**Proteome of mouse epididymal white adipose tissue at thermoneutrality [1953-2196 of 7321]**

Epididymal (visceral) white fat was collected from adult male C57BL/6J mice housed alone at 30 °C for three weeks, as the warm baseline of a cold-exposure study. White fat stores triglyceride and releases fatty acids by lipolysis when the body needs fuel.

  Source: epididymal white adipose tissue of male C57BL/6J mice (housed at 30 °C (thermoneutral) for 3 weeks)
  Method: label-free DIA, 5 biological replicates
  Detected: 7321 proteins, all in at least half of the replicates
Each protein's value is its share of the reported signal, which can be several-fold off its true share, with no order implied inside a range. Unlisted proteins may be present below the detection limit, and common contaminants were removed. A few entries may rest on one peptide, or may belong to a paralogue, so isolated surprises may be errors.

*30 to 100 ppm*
gene_name	protein_id	name
Abhd12	Q99LR1	Lysophosphatidylserine lipase ABHD12
Acot13	Q9CQR4	Acyl-coenzyme A thioesterase 13
Actr1b	Q8R5C5	Beta-centractin
Add1	Q9QYC0	Alpha-adducin
Add3	Q9QYB5	Gamma-adducin
Adprh	P54923	ADP-ribosylhydrolase ARH1
Adprs	Q8CG72	ADP-ribosylhydrolase ARH3
Akr1d1	Q8VCX1	Aldo-keto reductase family 1 member D1
Alcam	Q61490	CD166 antigen
Aldh1a3	Q9JHW9	Retinaldehyde dehydrogenase 3
Alg5	Q9DB25	Dolichyl-phosphate beta-glucosyltransferase
Amdhd2	Q8JZV7	N-acetylglucosamine-6-phosphate deacetylase
Ap1m1	P35585	AP-1 complex subunit mu-1
Api5	O35841	Apoptosis inhibitor 5
Apoo	Q9DCZ4	MICOS complex subunit Mic26
Aqp7	O54794	Aquaporin-7
Arf5	P84084	ADP-ribosylation factor 5
Arhgef6/Arhgef7	Q8K4I3	Rho guanine nucleotide exchange factor 6
Arl6ip1	Q9JKW0	ADP-ribosylation factor-like protein 6-interacting protein 1
Arl6ip5	Q8R5J9	PRA1 family protein 3
Atp6v1c1	Q9Z1G3	V-type proton ATPase subunit C 1
Atp6v1e1	P50518	V-type proton ATPase subunit E 1
Babam1	Q3UI43	BRISC and BRCA1-A complex member 1
Bag6	Q9Z1R2	Large proline-rich protein BAG6
Bltp2	Q5SYL3	Bridge-like lipid transfer protein family member 2
Bst2	Q8R2Q8	Bone marrow stromal antigen 2
Cab39l	Q9DB16	Calcium-binding protein 39-like
Camk1d/Camk1	Q8BW96	Calcium/calmodulin-dependent protein kinase type 1D
Cbln1	Q9R171	Cerebellin-1
Cd74	P04441	H-2 class II histocompatibility antigen gamma chain
Cd9	P40240	CD9 antigen
Cd93	O89103	Complement component C1q receptor
Chmp2a	Q9DB34	Charged multivesicular body protein 2a
Chmp4b	Q9D8B3	Charged multivesicular body protein 4b
Cimap3	Q9D9W1	Ciliary microtubule-associated protein 3
Cisd3	B1AR13	CDGSH iron-sulfur domain-containing protein 3, mitochondrial
Ckap4	Q8BMK4	Cytoskeleton-associated protein 4
Clint1	Q99KN9	Clathrin interactor 1
Clpp	O88696	ATP-dependent Clp protease proteolytic subunit, mitochondrial
Cnn2	Q08093	Calponin-2
Coq7	P97478	NADPH-dependent 3-demethoxyubiquinone 3-hydroxylase, mitochondrial
Crkl	P47941	Crk-like protein
Crmp1/Dpysl3	P97427	Dihydropyrimidinase-related protein 1
Csde1	Q91W50	Cold shock domain-containing protein E1
Csnk2a1	Q60737	Casein kinase II subunit alpha
Cspg4	Q8VHY0	Chondroitin sulfate proteoglycan 4
Ctnnb1/Jup	Q02248	Catenin beta-1
Ctsh	P49935	Pro-cathepsin H
Ctsl	P06797	Procathepsin L
Cyp2d11	P24457	Cytochrome P450 2D11
Dcps	Q9DAR7	m7GpppX diphosphatase
Ddhd2	Q80Y98	Triacylglycerol hydrolase DDHD2
Ddi2	A2ADY9	Protein DDI1 homolog 2
Dennd2d	Q91VV4	DENN domain-containing protein 2D
Dnttip2	Q8R2M2	Deoxynucleotidyltransferase terminal-interacting protein 2
Dpm3	Q9D1Q4	Dolichol-phosphate mannosyltransferase subunit 3
Dpp3	Q99KK7	Dipeptidyl peptidase 3
Dtymk	P97930	Thymidylate kinase
Dync1i2	O88487	Cytoplasmic dynein 1 intermediate chain 2
Dysf	Q9ESD7	Dysferlin
Ebp	P70245	3-beta-hydroxysteroid-Delta(8),Delta(7)-isomerase
Ecpas	Q6PDI5	Proteasome adapter and scaffold protein ECM29
Eef1e1	Q9D1M4	Eukaryotic translation elongation factor 1 epsilon-1
Eif3a	P23116	Eukaryotic translation initiation factor 3 subunit A
Eif3d	O70194	Eukaryotic translation initiation factor 3 subunit D
Eif3m	Q99JX4	Eukaryotic translation initiation factor 3 subunit M
Eif4a3	Q91VC3	Eukaryotic initiation factor 4A-III
Eif5	P59325	Eukaryotic translation initiation factor 5
Eps15	P42567	Epidermal growth factor receptor substrate 15
Erh	P84089	Enhancer of rudimentary homolog
Exoc2	Q9D4H1	Exocyst complex component 2
Fads3	Q9JJE7	Fatty acid desaturase 3
Faf1	P54731	FAS-associated factor 1
FAM120A	Q6A0A9	Constitutive coactivator of PPAR-gamma-like protein 1
Fau	P62862	Ubiquitin-like FUBI-ribosomal protein eS30 fusion protein
Fbxo22	Q78JE5	F-box only protein 22
Fdps	Q920E5	Farnesyl pyrophosphate synthase
Fech	P22315	Ferrochelatase, mitochondrial
Fkbp4	P30416	Peptidyl-prolyl cis-trans isomerase FKBP4
Flad1	Q8R123	FAD synthase
Flnc	Q8VHX6	Filamin-C
Fry	E9Q8I9	Protein furry homolog
Gatad1	Q920S3	GATA zinc finger domain-containing protein 1
Gcn1	E9PVA8	Stalled ribosome sensor GCN1
Gga1	Q8R0H9	ADP-ribosylation factor-binding protein GGA1
Glrx5	Q80Y14	Glutaredoxin-related protein 5, mitochondrial
Gltp	Q9JL62	Glycolipid transfer protein
Gmppb	Q8BTZ7	Mannose-1-phosphate guanylyltransferase catalytic subunit beta
Gmpr2/Gmpr	Q99L27	GMP reductase 2
Gpihbp1	Q9D1N2	Glycosylphosphatidylinositol-anchored high density lipoprotein-binding protein 1
Gsk3a/Gsk3b	Q2NL51	Glycogen synthase kinase-3 alpha
Guk1	Q64520	Guanylate kinase
Hacd3	Q8K2C9	Very-long-chain (3R)-3-hydroxyacyl-CoA dehydratase 3
Hacl1	Q9QXE0	2-hydroxyacyl-CoA lyase 1
Hk1	P17710	Hexokinase-1
Hm13	Q9D8V0	Signal peptide peptidase
Hnrnpul1	Q8VDM6	Heterogeneous nuclear ribonucleoprotein U-like protein 1
Hnrnpul2	Q00PI9	Heterogeneous nuclear ribonucleoprotein U-like protein 2
Hs1bp3	Q3TC93	HCLS1-binding protein 3
Hsd17b11	Q9EQ06	Estradiol 17-beta-dehydrogenase 11
Iars1	Q8BU30	Isoleucine--tRNA ligase, cytoplasmic
Icam1	P13597	Intercellular adhesion molecule 1
Ifi35	Q9D8C4	Interferon-induced 35 kDa protein homolog
Igfbp7	Q61581	Insulin-like growth factor-binding protein 7
Igkv6-17	P01633	Immunoglobulin kappa chain variable 6-17
Ipo11	Q8K2V6	Importin-11
Iscu	Q9D7P6	Iron-sulfur cluster assembly enzyme ISCU
Ist1	Q9CX00	IST1 homolog
Itpr2	Q9Z329	Inositol 1,4,5-trisphosphate-gated calcium channel ITPR2
Kank3	Q9Z1P7	KN motif and ankyrin repeat domain-containing protein 3
Kpna6	O35345	Importin subunit alpha-7
Lamtor5	Q9D1L9	Ragulator complex protein LAMTOR5
Lipa	Q9Z0M5	Lysosomal acid lipase/cholesteryl ester hydrolase
Lman2l	P59481	VIP36-like protein
Lmf1	Q3U3R4	Lipase maturation factor 1
Lrp2	A2ARV4	Low-density lipoprotein receptor-related protein 2
Lsm8	Q6ZWM4	U6 snRNA-associated Sm-like protein LSm8
Lztfl1	Q9JHQ5	Leucine zipper transcription factor-like protein 1
Magoh/Magohb	P61327	Protein mago nashi homolog
Man2a1	P27046	Alpha-mannosidase 2
Mapkapk5	O54992	MAP kinase-activated protein kinase 5
Mavs	Q8VCF0	Mitochondrial antiviral-signaling protein
Mdm1	Q9D067	Nuclear protein MDM1
Micos13	Q8R404	MICOS complex subunit MIC13
Mindy1	Q76LS9	Ubiquitin carboxyl-terminal hydrolase MINDY-1
Mob4	Q6PEB6	MOB-like protein phocein
Mtnd5	P03921	NADH-ubiquinone oxidoreductase chain 5
Myh11/Myh3/Myh8/…	O08638	Myosin-11
Myh14	Q6URW6	Myosin-14
Myo9b	Q9QY06	Unconventional myosin-IXb
Myof	Q69ZN7	Myoferlin
Naaa	Q9D7V9	N-acylethanolamine-hydrolyzing acid amidase
Ndrg3	Q9QYF9	Protein NDRG3
Negr1	Q80Z24	Neuronal growth regulator 1
Nherf2	Q9JHL1	Na(+)/H(+) exchange regulatory cofactor NHE-RF2
Niban2	Q8R1F1	Protein Niban 2
Nif3l1	Q9EQ80	NIF3-like protein 1
Nmi	O35309	N-myc-interactor
Nmt1	O70310	Glycylpeptide N-tetradecanoyltransferase 1
Npepl1	Q6NSR8	Probable aminopeptidase NPEPL1
Nploc4	P60670	Nuclear protein localization protein 4 homolog
Nsdhl	Q9R1J0	Sterol-4-alpha-carboxylate 3-dehydrogenase, decarboxylating
Nt5dc1	Q8C5P5	5'-nucleotidase domain-containing protein 1
Nudcd2	Q9CQ48	NudC domain-containing protein 2
Nudt21	Q9CQF3	Cleavage and polyadenylation specificity factor subunit 5
Nup98	Q6PFD9	Nuclear pore complex protein Nup98-Nup96
Opa1	P58281	Dynamin-like GTPase OPA1, mitochondrial
Otc	P11725	Ornithine transcarbamylase, mitochondrial
P01637	P01637	Ig kappa chain V-V region T1
P01644	P01644	Ig kappa chain V-V region HP R16.7
P04945	P04945	Ig kappa chain V-VI region NQ2-6.1
Pak1/Pak2	O88643	Serine/threonine-protein kinase PAK 1
Paox	Q8C0L6	Peroxisomal N(1)-acetyl-spermine/spermidine oxidase
Papss2	O88428	Bifunctional 3'-phosphoadenosine 5'-phosphosulfate synthase 2
Pdcd10	Q8VE70	Programmed cell death protein 10
Pdxdc1	Q99K01	Pyridoxal-dependent decarboxylase domain-containing protein 1
Pfdn2	O70591	Prefoldin subunit 2
Pfdn5	Q9WU28	Prefoldin subunit 5
Pfkm	P47857	ATP-dependent 6-phosphofructokinase, muscle type
Phkb	Q7TSH2	Phosphorylase b kinase regulatory subunit beta
Phyhd1	Q9DB26	Phytanoyl-CoA dioxygenase domain-containing protein 1
Pi4ka	E9Q3L2	Phosphatidylinositol 4-kinase alpha
Picalm	Q7M6Y3	Phosphatidylinositol-binding clathrin assembly protein
Plgrkt	Q9D3P8	Plasminogen receptor (KT)
Poldip2	Q91VA6	Polymerase delta-interacting protein 2
Ppm1f	Q8CGA0	Protein phosphatase 1F
Ppm1g	Q61074	Protein phosphatase 1G
Ppp1cc	P63087	Serine/threonine-protein phosphatase PP1-gamma catalytic subunit
Ppp3ca	P63328	Protein phosphatase 3 catalytic subunit alpha
Ppp6r1	Q7TSI3	Serine/threonine-protein phosphatase 6 regulatory subunit 1
Prrc1	Q3UPH1	Protein PRRC1
Psmd12	Q9D8W5	26S proteasome non-ATPase regulatory subunit 12
Ptgis	O35074	Prostacyclin synthase
Ptp4a2/Ptp4a1	O70274	Protein tyrosine phosphatase type IVA 2
Ptpra	P18052	Receptor-type tyrosine-protein phosphatase alpha
Purb	O35295	Transcriptional regulator protein Pur-beta
Pxdn	Q3UQ28	Peroxidasin homolog
Pxn	Q8VI36	Paxillin
Pycard	Q9EPB4	Apoptosis-associated speck-like protein containing a CARD
Q9CRC3	Q9CRC3	UPF0235 protein C15orf40 homolog
Rab34	Q64008	Ras-related protein Rab-34
Rabif	Q91X96	Guanine nucleotide exchange factor MSS4
Rala/Ralb	P63321	Ras-related protein Ral-A
Ranbp6/Ipo5	Q8BIV3	Ran-binding protein 6
Rasa3	Q60790	Ras GTPase-activating protein 3
Rbm8a	Q9CWZ3	RNA-binding protein 8A
Rer1	Q9CQU3	Protein RER1
Rhot2	Q8JZN7	Mitochondrial Rho GTPase 2
Rmdn3	Q3UJU9	Regulator of microtubule dynamics protein 3
Rras2	P62071	Ras-related protein R-Ras2
Rsph4a	Q8BYM7	Radial spoke head protein 4 homolog A
Ruvbl2	Q9WTM5	RuvB-like 2
Scfd1	Q8BRF7	Sec1 family domain-containing protein 1
Scpep1	Q920A5	Retinoid-inducible serine carboxypeptidase
Sdhd	Q9CXV1	Succinate dehydrogenase [ubiquinone] cytochrome b small subunit, mitochondrial
Sephs1	Q8BH69	Selenide, water dikinase 1
Septin4	P28661	Septin-4
Serpinf1	P97298	Pigment epithelium-derived factor
Sf3b1	Q99NB9	Splicing factor 3B subunit 1
Shmt2	Q9CZN7	Serine hydroxymethyltransferase, mitochondrial
Sirt2	Q8VDQ8	NAD-dependent protein deacetylase sirtuin-2
Skt	A2AQ25	Sickle tail protein
Slc44a2	Q8BY89	Choline transporter-like protein 2
Slit3	Q9WVB4	Slit homolog 3 protein
Snrpb/Snrpn	P27048	Small nuclear ribonucleoprotein-associated protein B
Snrpd1	P62315	Small nuclear ribonucleoprotein Sm D1
Spag8	Q3V0Q6	Sperm-associated antigen 8
Sparcl1	P70663	SPARC-like protein 1
Spcs2	Q9CYN2	Signal peptidase complex subunit 2
Srprb	P47758	Signal recognition particle receptor subunit beta
Ssbp1	Q9CYR0	Single-stranded DNA-binding protein, mitochondrial
Stk26/Stk24/Stk25	Q99JT2	Serine/threonine-protein kinase 26
Strn	O55106	Striatin
Stub1	Q9WUD1	E3 ubiquitin-protein ligase CHIP
Swap70	Q6A028	Switch-associated protein 70
Tax1bp3	Q9DBG9	Tax1-binding protein 3
Tcn2	O88968	Transcobalamin-2
Tmco1	Q921L3	Calcium load-activated calcium channel
Tnks1bp1	P58871	182 kDa tankyrase-1-binding protein
Tnpo3	Q6P2B1	Transportin-3
Tomm5	B1AXP6	Mitochondrial import receptor subunit TOM5 homolog
Trappc1	Q5NCF2	Trafficking protein particle complex subunit 1
Trappc6b	Q9D289	Trafficking protein particle complex subunit 6B
Tsc22d3	Q9Z2S7	TSC22 domain family protein 3
Tsfm	Q9CZR8	Elongation factor Ts, mitochondrial
Twf2	Q9Z0P5	Twinfilin-2
Txn2	P97493	Thioredoxin, mitochondrial
U2af1	Q9D883	Splicing factor U2AF 35 kDa subunit
Uba3	Q8C878	NEDD8-activating enzyme E1 catalytic subunit
Ube2z	Q3UE37	Ubiquitin-conjugating enzyme E2 Z
Ube3a	O08759	Ubiquitin-protein ligase E3A
Uchl3	Q9JKB1	Ubiquitin carboxyl-terminal hydrolase isozyme L3
Uchl5	Q9WUP7	Ubiquitin carboxyl-terminal hydrolase isozyme L5
Ufd1	P70362	Ubiquitin recognition factor in ER-associated degradation protein 1
Ugdh	O70475	UDP-glucose 6-dehydrogenase
Urod	P70697	Uroporphyrinogen decarboxylase
Uros	P51163	Uroporphyrinogen-III synthase
Vars1	Q9Z1Q9	Valine--tRNA ligase
Vkorc1l1	Q6TEK5	Vitamin K epoxide reductase complex subunit 1-like protein 1
Vnn1	Q9Z0K8	Pantetheinase
Vps45	P97390	Vacuolar protein sorting-associated protein 45
Vwa1	Q8R2Z5	von Willebrand factor A domain-containing protein 1
Xpnpep1	Q6P1B1	Xaa-Pro aminopeptidase 1
Ybx1/Ybx3/Ybx2	P62960	Y-box-binding protein 1